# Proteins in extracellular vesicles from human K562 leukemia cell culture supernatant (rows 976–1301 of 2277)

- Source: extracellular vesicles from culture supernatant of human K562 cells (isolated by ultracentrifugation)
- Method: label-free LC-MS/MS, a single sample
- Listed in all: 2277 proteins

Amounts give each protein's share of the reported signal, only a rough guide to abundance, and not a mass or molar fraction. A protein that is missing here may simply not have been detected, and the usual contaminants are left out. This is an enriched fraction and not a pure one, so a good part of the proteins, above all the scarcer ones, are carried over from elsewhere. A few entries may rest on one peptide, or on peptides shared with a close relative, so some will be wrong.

rank,gene,protein,abundance (ppm),known location
976,SEPTIN7,Septin-7,39,cytoplasm and chromosome
977,CRYZ,Quinone oxidoreductase,39,cytoplasm
978,DCK,Deoxycytidine kinase,39,nucleus
979,DRG1,Developmentally-regulated GTP-binding protein 1,39,nucleus and cytoplasm
980,PSME4,Proteasome activator complex subunit 4,39,cytoplasm and cytosol
981,NTRK1,High affinity nerve growth factor receptor,39,cell membrane and early endosome membrane
982,DAG1,Dystroglycan 1,39,secreted and extracellular space
983,RBM8A,RNA-binding protein 8A,39,nucleus and cytoplasm
984,GDF2,Growth/differentiation factor 2,39,secreted
985,EXOSC6,Exosome complex component MTR3,38,cytoplasm and nucleus
986,TMEM165,Putative divalent cation/proton antiporter TMEM165,38,Golgi
987,SVIP,Small VCP/p97-interacting protein,38,membrane and smooth endoplasmic reticulum membrane
988,DLG1,Disks large homolog 1,38,cell membrane and basolateral cell membrane
989,AK2,"Adenylate kinase 2, mitochondrial",38,mitochondrion
990,TES,Testin,38,cytoplasm and cell junction
991,LYPLA1,Acyl-protein thioesterase 1,38,cytoplasm and cell membrane
992,MSH2,DNA mismatch repair protein Msh2,38,nucleus and chromosome
993,XPO5,Exportin-5,38,nucleus and cytoplasm
994,IPO7,Importin-7,37,cytoplasm and nucleus
995,SMC4,Structural maintenance of chromosomes protein 4,37,nucleus and cytoplasm
996,USP10,Ubiquitin carboxyl-terminal hydrolase 10,37,cytoplasm and nucleus
997,TPM4,Tropomyosin alpha-4 chain,37,cytoplasm and cytoskeleton
998,TRIM28,Transcription intermediary factor 1-beta,37,nucleus
999,STUB1,E3 ubiquitin-protein ligase CHIP,37,cytoplasm and nucleus
1000,KAT6A,Histone acetyltransferase KAT6A,37,nucleus and nucleolus
1001,PICALM,Phosphatidylinositol-binding clathrin assembly protein,37,cell membrane and membrane
1002,ALDH3B1,Aldehyde dehydrogenase family 3 member B1,37,cell membrane
1003,PPP1R7,Protein phosphatase 1 regulatory subunit 7,36,nucleus
1004,SCARB1,Scavenger receptor class B member 1,36,cell membrane and membrane
1005,PRPF3,U4/U6 small nuclear ribonucleoprotein Prp3,36,nucleus
1006,CAVIN2,Caveolae-associated protein 2,36,cytoplasm and cytosol
1007,GLO1,Lactoylglutathione lyase,36,
1008,SUPT5H,Transcription elongation factor SPT5,36,nucleus
1009,RFC2,Replication factor C subunit 2,36,nucleus
1010,XPOT,Exportin-T,36,nucleus and cytoplasm
1011,DAAM1,Disheveled-associated activator of morphogenesis 1,36,cytoplasm and cytoskeleton
1012,LINC02881,Uncharacterized protein encoded by LINC02881,36,
1013,BZW2,eIF5-mimic protein 1,36,cytoplasm
1014,RAB27A,Ras-related protein Rab-27A,36,membrane and melanosome
1015,ATG9A,Autophagy-related protein 9A,36,preautophagosomal structure membrane and cytoplasmic vesicle
1016,UBE2O,(E3-independent) E2 ubiquitin-conjugating enzyme,36,cytoplasm and nucleus
1017,ANO6,Anoctamin-6,36,cell membrane
1018,LARP7,La-related protein 7,35,nucleus and nucleoplasm
1019,HNRNPUL2,Heterogeneous nuclear ribonucleoprotein U-like protein 2,35,nucleus
1020,SLK,STE20-like serine/threonine-protein kinase,35,cytoplasm
1021,RNH1,Ribonuclease inhibitor,35,cytoplasm and nucleus
1022,NQO1,NAD(P)H dehydrogenase [quinone] 1,35,cytoplasm and cytosol
1023,SART3,"Spliceosome associated factor 3, U4/U6 recycling protein",35,nucleus and nucleoplasm
1024,NUMB,Protein numb homolog,35,cell membrane and endosome membrane
1025,DEK,Protein DEK,35,nucleus
1026,MATR3,Matrin-3,35,nucleus
1027,ATRIP,ATR-interacting protein,35,nucleus
1028,FH,"Fumarate hydratase, mitochondrial",35,mitochondrion and cytoplasm
1029,NHERF1,Na(+)/H(+) exchange regulatory cofactor NHE-RF1,35,cytoplasm and apical cell membrane
1030,MGRN1,E3 ubiquitin-protein ligase MGRN1,35,early endosome and cytoplasm
1031,IDE,Insulin-degrading enzyme,35,cytoplasm and cytosol
1032,MAN1A1,"Mannosyl-oligosaccharide 1,2-alpha-mannosidase IA",35,Golgi
1033,TIMP1,Metalloproteinase inhibitor 1,34,secreted
1034,ARPC3,Actin-related protein 2/3 complex subunit 3,34,cytoplasm and cytoskeleton
1035,ATP5F1A,"ATP synthase F(1) complex subunit alpha, mitochondrial",34,mitochondrion and cell membrane
1036,DYRK3,Dual specificity tyrosine-phosphorylation-regulated kinase 3,34,nucleus and cytoplasm
1037,GEMIN5,Gem-associated protein 5,34,nucleus and nucleoplasm
1038,HMBS,Porphobilinogen deaminase,34,cytoplasm and cytosol
1039,ANXA13,Annexin A13,34,apical cell membrane and cell membrane
1040,CFB,Complement factor B,34,secreted and cell surface
1041,WWP2,NEDD4-like E3 ubiquitin-protein ligase WWP2,34,nucleus
1042,CPSF1,Cleavage and polyadenylation specificity factor subunit 1,34,nucleus and nucleoplasm
1043,JPT2,Jupiter microtubule associated homolog 2,34,cytoplasm and nucleus
1044,LMBRD2,G-protein coupled receptor-associated protein LMBRD2,34,cell membrane
1045,UBE2NL,Putative ubiquitin-conjugating enzyme E2 N-like,34,
1046,ARRDC1,Arrestin domain-containing protein 1,34,cell membrane
1047,NUCKS1,Nuclear ubiquitous casein and cyclin-dependent kinase substrate 1,34,nucleus and chromosome
1048,ATXN10,Ataxin-10,33,cytoplasm and perinuclear region
1049,ZDHHC14,Palmitoyltransferase ZDHHC14,33,endoplasmic reticulum and Golgi
1050,KLK10,Kallikrein-10,33,secreted
1051,HM13,Signal peptide peptidase,33,endoplasmic reticulum and membrane
1052,MGST2,Microsomal glutathione S-transferase 2,33,endoplasmic reticulum and microsome membrane
1053,LAMB3,Laminin subunit beta-3,33,secreted and extracellular space
1054,NLE1,Notchless protein homolog 1,33,nucleus and nucleolus
1055,FN3KRP,Ketosamine-3-kinase,33,
1056,SLC30A1,Proton-coupled zinc antiporter SLC30A1,33,cell membrane and basolateral cell membrane
1057,THOC6,THO complex subunit 6,33,nucleus
1058,TMEM63B,Mechanosensitive cation channel TMEM63B,33,cell membrane and endoplasmic reticulum
1059,PCMT1,Protein-L-isoaspartate(D-aspartate) O-methyltransferase,33,cytoplasm and cytosol
1060,ATP11B,Phospholipid-transporting ATPase IF,33,recycling endosome membrane and early endosome
1061,RANGAP1,Ran GTPase-activating protein 1,33,cytoplasm and nucleus
1062,RSU1,Ras suppressor protein 1,33,
1063,PUM3,Pumilio homolog 3,33,nucleus and nucleolus
1064,LCT,Lactase/phlorizin hydrolase,32,apical cell membrane
1065,POLR3A,DNA-directed RNA polymerase III subunit RPC1,32,nucleus and cytoplasm
1066,MFSD1,Lysosomal dipeptide transporter MFSD1,32,lysosome
1067,NOTCH1,Neurogenic locus notch homolog protein 1,32,cell membrane and late endosome membrane
1068,PTPN11,Tyrosine-protein phosphatase non-receptor type 11,32,cytoplasm and nucleus
1069,TUBB2A,Tubulin beta-2A chain,32,cytoplasm and cytoskeleton
1070,CDV3,Protein CDV3 homolog,32,cytoplasm
1071,POLR1C,DNA-directed RNA polymerases I and III subunit RPAC1,32,nucleus and nucleolus
1072,SPCS3,Signal peptidase complex subunit 3,32,endoplasmic reticulum
1073,CMAS,N-acylneuraminate cytidylyltransferase,32,nucleus
1074,FABP5,Fatty acid-binding protein 5,32,cytoplasm and nucleus
1075,PRSS21,Testisin,32,cell membrane
1076,ILF2,Interleukin enhancer-binding factor 2,31,nucleus and nucleolus
1077,GPS1,COP9 signalosome complex subunit 1,31,cytoplasm and nucleus
1078,SLC38A2,Sodium-coupled neutral amino acid symporter 2,31,cell membrane
1079,CST6,Cystatin-M,31,secreted
1080,UBA2,SUMO-activating enzyme subunit 2,31,cytoplasm and nucleus
1081,CUL1,Cullin-1,31,
1082,BPIFB1,BPI fold-containing family B member 1,31,secreted
1083,SMC1A,Structural maintenance of chromosomes protein 1A,31,nucleus and chromosome
1084,TMEM33,Transmembrane protein 33,31,endoplasmic reticulum and melanosome
1085,HMGB3,High mobility group protein B3,31,nucleus and chromosome
1086,AP1S2,AP-1 complex subunit sigma-2,31,Golgi and cytoplasmic vesicle membrane
1087,RAB8B,Ras-related protein Rab-8B,31,cell membrane and cytoplasmic vesicle
1088,LRRC47,Leucine-rich repeat-containing protein 47,31,
1089,OPLAH,5-oxoprolinase,31,cytoplasm and cytosol
1090,RBMX,"RNA-binding motif protein, X chromosome",30,nucleus
1091,VAMP4,Vesicle-associated membrane protein 4,30,Golgi
1092,DHRS9,Dehydrogenase/reductase SDR family member 9,30,microsome membrane and endoplasmic reticulum
1093,CTSH,Pro-cathepsin H,30,lysosome
1094,ARHGAP1,Rho GTPase-activating protein 1,30,cytoplasm
1095,PIP4K2B,Phosphatidylinositol 5-phosphate 4-kinase type-2 beta,30,endoplasmic reticulum and cell membrane
1096,CSNK1A1,Casein kinase I isoform alpha,30,cytoplasm and cytoskeleton
1097,MYCT1,Myc target protein 1,30,nucleus
1098,UMPS,Uridine 5'-monophosphate synthase,30,
1099,MYDGF,Myeloid-derived growth factor,30,secreted and endoplasmic reticulum
1100,TNPO1,Transportin-1,30,cytoplasm and nucleus
1101,CDC16,Cell division cycle protein 16 homolog,30,cytoplasm and cytoskeleton
1102,BAG5,BAG family molecular chaperone regulator 5,30,
1103,CPSF7,Cleavage and polyadenylation specificity factor subunit 7,30,nucleus and cytoplasm
1104,TSNAX,Translin-associated protein X,30,cytoplasm and perinuclear region
1105,ITM2B,Integral membrane protein 2B,30,Golgi and cell membrane
1106,GJA8,Gap junction alpha-8 protein,30,cell membrane and cell junction
1107,PPP2R1A,Serine/threonine-protein phosphatase 2A 65 kDa regulatory subunit A alpha isoform,29,cytoplasm and nucleus
1108,MAP2K2,Dual specificity mitogen-activated protein kinase kinase 2,29,cytoplasm and membrane
1109,IFNGR1,Interferon gamma receptor 1,29,cell membrane
1110,ULK3,Serine/threonine-protein kinase ULK3,29,cytoplasm
1111,MEMO1,Protein MEMO1,29,
1112,PLCD1,"1-phosphatidylinositol 4,5-bisphosphate phosphodiesterase delta-1",29,
1113,ARHGEF2,Rho guanine nucleotide exchange factor 2,29,cytoplasm and cytoskeleton
1114,ISYNA1,Inositol-3-phosphate synthase 1,29,cytoplasm
1115,IPO5,Importin-5,29,cytoplasm and nucleus
1116,HSD17B4,Peroxisomal multifunctional enzyme type 2,29,peroxisome
1117,ADSS2,Adenylosuccinate synthetase isozyme 2,29,cytoplasm and mitochondrion
1118,SNX9,Sorting nexin-9,29,cytoplasmic vesicle membrane and cell membrane
1119,DHX16,Pre-mRNA-splicing factor ATP-dependent RNA helicase DHX16,29,nucleus and nucleoplasm
1120,RCC1,Regulator of chromosome condensation,28,nucleus and chromosome
1121,TYRP1,"5,6-dihydroxyindole-2-carboxylic acid oxidase",28,melanosome membrane
1122,SON,Protein SON,28,nucleus
1123,CD9,CD9 antigen,28,cell membrane and membrane
1124,SLC25A35,Solute carrier family 25 member 35,28,mitochondrion
1125,ALDH1A1,Aldehyde dehydrogenase 1A1,28,cytoplasm and cytosol
1126,EML4,Echinoderm microtubule-associated protein-like 4,28,cytoplasm and cytoskeleton
1127,ARHGAP18,Rho GTPase-activating protein 18,28,cytoplasm
1128,SMARCA4,SWI/SNF-related matrix-associated actin-dependent regulator of chromatin subfamily A member 4,28,nucleus
1129,SLC39A6,Zinc transporter ZIP6,28,cell membrane and cell projection
1130,ATP7A,Copper-transporting ATPase 1,28,Golgi and cell membrane
1131,SHMT1,"Serine hydroxymethyltransferase, cytosolic",28,cytoplasm
1132,LAMC1,Laminin subunit gamma-1,28,secreted and extracellular space
1133,ERLIN1,Erlin-1,28,endoplasmic reticulum
1134,LAMB2,Laminin subunit beta-2,28,secreted and extracellular space
1135,MEPCE,7SK snRNA methylphosphate capping enzyme,28,nucleus
1136,ABCB6,ATP-binding cassette sub-family B member 6,28,cell membrane and mitochondrion
1137,GNAQ,Guanine nucleotide-binding protein G(q) subunit alpha,28,cell membrane and Golgi
1138,POLR2B,DNA-directed RNA polymerase II subunit RPB2,28,nucleus
1139,RPL21,Large ribosomal subunit protein eL21,28,cytoplasm and cytosol
1140,GTPBP4,GTP-binding protein 4,27,nucleus and nucleolus
1141,THOP1,Thimet oligopeptidase,27,cytoplasm
1142,DCXR,L-xylulose reductase,27,membrane
1143,ADAM9,Disintegrin and metalloproteinase domain-containing protein 9,27,cell membrane and secreted
1144,TMX1,Thioredoxin-related transmembrane protein 1,27,endoplasmic reticulum and mitochondrion
1145,CMIP,C-Maf-inducing protein,27,nucleus and cytoplasm
1146,VPS36,Vacuolar protein-sorting-associated protein 36,27,cytoplasm and endosome
1147,COPG1,Coatomer subunit gamma-1,27,cytoplasm and Golgi
1148,AP3D1,AP-3 complex subunit delta-1,27,cytoplasm and Golgi
1149,CTH,Cystathionine gamma-lyase,27,cytoplasm
1150,EVPL,Envoplakin,27,cell junction and desmosome
1151,PSMG1,Proteasome assembly chaperone 1,27,cytoplasm and endoplasmic reticulum
1152,PLIN3,Perilipin-3,27,lipid droplet and endosome membrane
1153,YWHAQ,14-3-3 protein theta,27,cytoplasm
1154,ABI1,Abl interactor 1,27,cytoplasm and nucleus
1155,SEMA3A,Semaphorin-3A,26,secreted
1156,MLEC,Malectin,26,endoplasmic reticulum
1157,SEPTIN11,Septin-11,26,cytoplasm and cytoskeleton
1158,NECTIN4,Nectin-4,26,cell membrane and cell junction
1159,ANP32B,Acidic leucine-rich nuclear phosphoprotein 32 family member B,26,nucleus and cytoplasm
1160,SACM1L,Phosphatidylinositol-3-phosphatase SAC1,26,endoplasmic reticulum and Golgi
1161,NUDT5,ADP-sugar pyrophosphatase,26,nucleus
1162,FUS,RNA-binding protein FUS,26,nucleus
1163,SUMO3,Small ubiquitin-related modifier 3,26,cytoplasm and nucleus
1164,UTRN,Utrophin,26,postsynaptic cell membrane and cytoplasm
1165,MARK2,Serine/threonine-protein kinase MARK2,26,cell membrane and cytoplasm
1166,SRC,Proto-oncogene tyrosine-protein kinase Src,26,cell membrane and mitochondrion
1167,CSNK1G3,Casein kinase I isoform gamma-3,26,cytoplasm
1168,RPL38,Large ribosomal subunit protein eL38,26,cytoplasm
1169,GOLIM4,Golgi integral membrane protein 4,26,Golgi and endosome membrane
1170,MBOAT7,Membrane-bound acylglycerophosphatidylinositol O-acyltransferase MBOAT7,26,endoplasmic reticulum
1171,RNPS1,RNA-binding protein with serine-rich domain 1,26,nucleus and cytoplasm
1172,SBDS,Ribosome maturation protein SBDS,26,cytoplasm and nucleus
1173,USP24,Ubiquitin carboxyl-terminal hydrolase 24,26,
1174,ITCH,E3 ubiquitin-protein ligase Itchy homolog,26,cell membrane and cytoplasm
1175,CISD1,CDGSH iron-sulfur domain-containing protein 1,26,mitochondrion
1176,RTN3,Reticulon-3,25,endoplasmic reticulum and Golgi
1177,MIEN1,Migration and invasion enhancer 1,25,cytoplasm and cytosol
1178,SAR1B,Small COPII coat GTPase SAR1B,25,endoplasmic reticulum and Golgi
1179,CLNS1A,Methylosome subunit pICln,25,cytoplasm and cytosol
1180,VAC14,Protein VAC14 homolog,25,endosome membrane and microsome membrane
1181,VBP1,Prefoldin subunit 3,25,cytoplasm and nucleus
1182,CTNNA1,Catenin alpha-1,25,cytoplasm and cytoskeleton
1183,STT3A,Dolichyl-diphosphooligosaccharide--protein glycosyltransferase subunit STT3A,25,endoplasmic reticulum
1184,PSMD4,26S proteasome non-ATPase regulatory subunit 4,25,
1185,CMPK1,UMP-CMP kinase,25,nucleus and cytoplasm
1186,CERS2,Ceramide synthase 2,25,endoplasmic reticulum
1187,GLG1,Golgi apparatus protein 1,25,Golgi and cytoplasm
1188,MAP4K4,Mitogen-activated protein kinase kinase kinase kinase 4,25,cytoplasm
1189,CHD1,Chromodomain-helicase-DNA-binding protein 1,25,nucleus and cytoplasm
1190,CCAR1,Cell division cycle and apoptosis regulator protein 1,25,cytoplasm and perinuclear region
1191,CKAP5,Cytoskeleton-associated protein 5,25,cytoplasm and cytoskeleton
1192,COPS3,COP9 signalosome complex subunit 3,25,cytoplasm and nucleus
1193,SNX3,Sorting nexin-3,25,early endosome and cytoplasmic vesicle
1194,DDX19B,ATP-dependent RNA helicase DDX19B,25,cytoplasm and nucleus
1195,PPIH,Peptidyl-prolyl cis-trans isomerase H,25,nucleus and cytoplasm
1196,ELAPOR2,Endosome/lysosome-associated apoptosis and autophagy regulator family member 2,25,cell membrane
1197,VPS25,Vacuolar protein-sorting-associated protein 25,25,cytoplasm and endosome membrane
1198,JCHAIN,Immunoglobulin J chain,24,secreted
1199,BID,BH3-interacting domain death agonist,24,cytoplasm and mitochondrion
1200,GSPT1,Eukaryotic peptide chain release factor GTP-binding subunit ERF3A,24,
1201,STEAP2,Metalloreductase STEAP2,24,endosome membrane and cell membrane
1202,WDR82,WD repeat-containing protein 82,24,nucleus and chromosome
1203,KRT19,"Keratin, type I cytoskeletal 19",24,
1204,DNAJC9,DnaJ homolog subfamily C member 9,24,nucleus and cytoplasm
1205,APLP2,Amyloid beta precursor like protein 2,24,cell membrane and nucleus
1206,MTHFR,Methylenetetrahydrofolate reductase (NADPH),24,
1207,TECR,Very-long-chain enoyl-CoA reductase,24,endoplasmic reticulum
1208,ILK,Scaffold protein ILK,24,cell junction and focal adhesion
1209,ELAVL1,ELAV-like protein 1,24,cytoplasm and nucleus
1210,RAB6A,Ras-related protein Rab-6A,24,Golgi and cytoplasmic vesicle
1211,EXOC4,Exocyst complex component 4,24,midbody and midbody ring
1212,TMEM59,Transmembrane protein 59,24,late endosome membrane and lysosome
1213,MUCL1,Mucin-like protein 1,24,secreted and membrane
1214,ARPP19,cAMP-regulated phosphoprotein 19,24,cytoplasm
1215,AMPD2,AMP deaminase 2,24,
1216,FAM20B,Glycosaminoglycan xylosylkinase,24,Golgi
1217,SSR3,Translocon-associated protein subunit gamma,24,endoplasmic reticulum
1218,CISD2,CDGSH iron-sulfur domain-containing protein 2,24,endoplasmic reticulum and mitochondrion
1219,IGF2BP3,Insulin-like growth factor 2 mRNA-binding protein 3,24,nucleus and cytoplasm
1220,GULP1,PTB domain-containing engulfment adapter protein 1,23,cytoplasm
1221,CORO1B,Coronin-1B,23,cytoplasm and cytoskeleton
1222,PSEN1,Presenilin-1,23,endoplasmic reticulum and Golgi
1223,PACSIN3,Protein kinase C and casein kinase substrate in neurons protein 3,23,cytoplasm and cell membrane
1224,TJP2,Tight junction protein 2,23,cell junction and adherens junction
1225,TSPYL5,Testis-specific Y-encoded-like protein 5,23,
1226,WDR77,Methylosome protein WDR77,23,nucleus and cytoplasm
1227,PPIL1,Peptidyl-prolyl cis-trans isomerase-like 1,23,nucleus
1228,CYSTM1,Cysteine-rich and transmembrane domain-containing protein 1,23,membrane
1229,COL6A1,Collagen alpha-1(VI) chain,23,secreted and extracellular space
1230,UNC5CL,UNC5C-like protein,23,membrane and cytoplasm
1231,TFG,Protein TFG,23,endoplasmic reticulum
1232,UCHL5,Ubiquitin carboxyl-terminal hydrolase isozyme L5,23,cytoplasm and nucleus
1233,THAP5,THAP domain-containing protein 5,23,nucleus
1234,TM9SF2,Transmembrane 9 superfamily member 2,23,endosome membrane and Golgi
1235,EIF2A,Eukaryotic translation initiation factor 2A,23,
1236,AKR7A2,Aflatoxin B1 aldehyde reductase member 2,23,mitochondrion and Golgi
1237,SLC5A3,Sodium/myo-inositol cotransporter,23,apical cell membrane and basolateral cell membrane
1238,DDX23,Probable ATP-dependent RNA helicase DDX23,22,nucleus and chromosome
1239,NPL,N-acetylneuraminate lyase,22,cytoplasm
1240,PFKP,"ATP-dependent 6-phosphofructokinase, platelet type",22,cytoplasm
1241,KDM1A,Lysine-specific histone demethylase 1A,22,nucleus and chromosome
1242,BAIAP2L2,BAR/IMD domain-containing adapter protein 2-like 2,22,cell membrane and cell junction
1243,TBCA,Tubulin-specific chaperone A,22,cytoplasm and cytoskeleton
1244,TMPO,"Lamina-associated polypeptide 2, isoform alpha",22,nucleus and chromosome
1245,MAPRE1,Microtubule-associated protein RP/EB family member 1,22,cytoplasm and cytoskeleton
1246,SNRPD3,Small nuclear ribonucleoprotein Sm D3,22,cytoplasm and cytosol
1247,PDIA6,Protein disulfide-isomerase A6,22,endoplasmic reticulum and cell membrane
1248,TRA2A,Transformer-2 protein homolog alpha,22,nucleus
1249,NUMA1,Nuclear mitotic apparatus protein 1,22,nucleus and nucleoplasm
1250,RPL12,Large ribosomal subunit protein uL11,22,cytoplasm
1251,HARS1,"Histidine--tRNA ligase, cytoplasmic",22,cytoplasm
1252,PSME1,Proteasome activator complex subunit 1,22,
1253,COPS4,COP9 signalosome complex subunit 4,22,cytoplasm and nucleus
1254,PRKAA1,5'-AMP-activated protein kinase catalytic subunit alpha-1,22,cytoplasm and nucleus
1255,DCAF7,DDB1- and CUL4-associated factor 7,22,cytoplasm and nucleus
1256,FN1,Fibronectin,22,secreted and extracellular space
1257,CCNY,Cyclin-Y,22,cell membrane and nucleus
1258,IPO4,Importin-4,22,cytoplasm and nucleus
1259,DHCR7,7-dehydrocholesterol reductase,22,endoplasmic reticulum
1260,SPTLC1,Serine palmitoyltransferase 1,22,endoplasmic reticulum
1261,SRSF6,Serine/arginine-rich splicing factor 6,21,nucleus
1262,BLTP1,Bridge-like lipid transfer protein family member 1,21,cell membrane and endoplasmic reticulum
1263,GLIPR2,Golgi-associated plant pathogenesis-related protein 1,21,Golgi
1264,CHORDC1,Cysteine and histidine-rich domain-containing protein 1,21,
1265,SHMT2,"Serine hydroxymethyltransferase, mitochondrial",21,mitochondrion and cytoplasm
1266,MAST3,Microtubule-associated serine/threonine-protein kinase 3,21,cytoplasm
1267,RFC5,Replication factor C subunit 5,21,nucleus
1268,CARM1,Histone-arginine methyltransferase CARM1,21,nucleus and cytoplasm
1269,REEP5,Receptor expression-enhancing protein 5,21,endoplasmic reticulum and sarcoplasmic reticulum membrane
1270,NOMO2,BOS complex subunit NOMO2,21,endoplasmic reticulum
1271,DYNC1I2,Cytoplasmic dynein 1 intermediate chain 2,21,cytoplasm and cytoskeleton
1272,APIP,Methylthioribulose-1-phosphate dehydratase,21,cytoplasm
1273,S100A14,Protein S100-A14,21,cytoplasm
1274,LGALS3BP,Galectin-3-binding protein,21,secreted and extracellular space
1275,STX12,Syntaxin-12,21,endosome membrane and Golgi
1276,NUDT4,Diphosphoinositol polyphosphate phosphohydrolase 2,21,cytoplasm
1277,FRYL,Protein furry homolog-like,21,
1278,ERO1A,ERO1-like protein alpha,21,endoplasmic reticulum and Golgi
1279,PDCD4,Programmed cell death protein 4,21,nucleus and cytoplasm
1280,USP5,Ubiquitin carboxyl-terminal hydrolase 5,21,cytoplasm and stress granule
1281,USP7,Ubiquitin carboxyl-terminal hydrolase 7,21,nucleus and cytoplasm
1282,CUL5,Cullin-5,21,nucleus
1283,HSPA9,"Stress-70 protein, mitochondrial",21,mitochondrion and nucleus
1284,TRPM4,Transient receptor potential cation channel subfamily M member 4,21,cell membrane and endoplasmic reticulum
1285,THOC5,THO complex subunit 5,21,nucleus and cytoplasm
1286,SH3BP4,SH3 domain-binding protein 4,20,membrane and clathrin-coated pit
1287,APP,Amyloid-beta precursor protein,20,cell membrane and membrane
1288,METTL5,rRNA N(6)-adenosine-methyltransferase METTL5,20,nucleus and presynapse
1289,ANPEP,Aminopeptidase N,20,cell membrane
1290,CLN3,Battenin,20,lysosome and late endosome
1291,GRHPR,Glyoxylate reductase/hydroxypyruvate reductase,20,
1292,SLC20A2,Sodium-dependent phosphate transporter 2,20,cell membrane and apical cell membrane
1293,SLC18B1,MFS-type transporter SLC18B1,20,cytoplasmic vesicle and secretory vesicle membrane
1294,PRKAR2B,cAMP-dependent protein kinase type II-beta regulatory subunit,20,cytoplasm and cell membrane
1295,TSR1,Pre-rRNA-processing protein TSR1 homolog,20,nucleus and nucleolus
1296,CBX5,Chromobox protein homolog 5,20,nucleus and chromosome
1297,NUDT21,Cleavage and polyadenylation specificity factor subunit 5,20,nucleus and cytoplasm
1298,AHSA1,Activator of 90 kDa heat shock protein ATPase homolog 1,20,cytoplasm and cytosol
1299,APEX1,DNA repair nuclease/redox regulator APEX1,20,nucleus and nucleolus
1300,ATP5F1B,"ATP synthase F(1) complex subunit beta, mitochondrial",20,mitochondrion
1301,GIPC1,PDZ domain-containing protein GIPC1,20,cytoplasm and membrane